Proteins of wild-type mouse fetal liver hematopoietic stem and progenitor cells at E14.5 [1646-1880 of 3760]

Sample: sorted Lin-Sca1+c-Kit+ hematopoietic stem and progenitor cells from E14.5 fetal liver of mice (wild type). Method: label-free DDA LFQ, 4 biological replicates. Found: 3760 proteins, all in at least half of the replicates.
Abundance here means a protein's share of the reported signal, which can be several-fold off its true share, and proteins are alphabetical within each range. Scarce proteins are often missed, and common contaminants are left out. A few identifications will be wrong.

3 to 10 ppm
- Aacs
- Abcf2
- Acadvl
- Aco1
- Acot11
- Acsl1
- Adk
- Ado
- Adpgk
- Adprs
- Ago2
- Aip
- Akap1
- Aldh1l1
- Aldh5a1
- Anxa11
- Arfgap2
- Arhgef40
- Armc10
- Atg101
- Atp5if1
- Atp6v1e1
- Bacc1
- Bcas3
- Bdh1
- Bhlhe40
- Blvrb
- Brix1
- Btnl9
- Cant1
- Cbfa2t2
- Ccdc88b
- Ccdc93
- Cdc6
- Cdca8
- Cdk2
- Cdv3
- Cenpv
- Cep350
- Cfl2
- Chchd2
- Chdh
- Chmp4b
- Cinp
- Clptm1
- Cnot10
- Cops5
- Coro1b
- Cpne3
- Csnk1a1
- Csnk2a2
- Csrp1
- Ctps1
- Ctps2
- Ctsa
- Cttn
- Dctn1
- Dctn2
- Ddx46
- Dhrs11
- Dhrs4
- Dis3l2
- Dmd
- Dnajb4
- Dnm2
- Dnmt3a
- Dph5
- Ehd4
- Elane
- Elp1
- Eml4
- Erg
- Esyt1
- Exosc3
- Ezr
- Fbxo3
- Fchsd2
- Fer
- Fmr1
- Focad
- G6pdx
- Ganc
- Get4
- Git2
- Gna11
- Gnb1
- Gnpda1
- Grb2
- Gusb
- Gvin1
- H2-K1
- Hibadh
- Hmgcs2
- Hnrnph2
- Hspa4l
- Ice1
- Ifi35
- Il1rap
- Ilk
- Imp3
- Imp4
- Irf2bp2
- Isg15
- Isoc1
- Kdm5a
- Keap1
- Kif2c
- Kifc1
- Lamb1
- Lamtor1
- Lamtor3
- Larp1
- Larp7
- Lgals3bp
- Lmna
- Lrpap1
- Lsm6
- Luc7l
- Lzic
- Map7
- Mast3
- Mcm3ap
- Mcts1
- Me2
- Med17
- Mfn1
- Mob1b
- Mri1
- Mrpl11
- Mrpl16
- Mrpl46
- Mrpl50
- Mrps23
- Mrps33
- Mrps7
- Myg1
- Nampt
- Nbeal2
- Ncapd3
- Ncstn
- Ndufs6
- Nelfb
- Nin
- Nit2
- Noa1
- Nol9
- Npc1
- Npc2
- Nrbp1
- Nrdc
- Nsf
- Nub1
- Nup133
- Nup160
- Nup54
- Nup58
- Ociad1
- Ogt
- Osbpl8
- Pccb
- Pfdn6
- Pikfyve
- Pip4k2a
- Pmpca
- Pnpo
- Pold2
- Polr2a
- Prelp
- Prkaa1
- Prkar1a
- Prkdc
- Prodh
- Pspc1
- Ptgr1
- Pus1
- Uncharacterized protein CXorf38 homolog (Q8C5K5)
- Rai14
- Rassf1
- Rbl1
- Reln
- Riox1
- Robo2
- Saal1
- Sash1
- Sbds
- Scfd1
- Serpinf2
- Setd3
- Sh3glb1
- Slc25a11
- Smarcd2
- Snap23
- Snx3
- Soat1
- Son
- Sos2
- Sp110
- Spcs3
- Srprb
- Ssh2
- Stk3
- Stt3b
- Stub1
- Stx12
- Stx4
- Sumo1
- Surf4
- Thumpd3
- Timp3
- Tmed4
- Tns3
- Togaram1
- Tomm40
- Top3b
- Tra2a
- Trim21
- Trim32
- Trmt6
- Trrap
- Tsfm
- Tspan9
- Txlna
- Txnrd3
- Tyk2
- Ube4b
- Uxt
- Vapa
- Wdr18
- Wdr43
- Wnk1
- Xpot
- Xrn2
- Ylpm1
- Zcchc8
- Zw10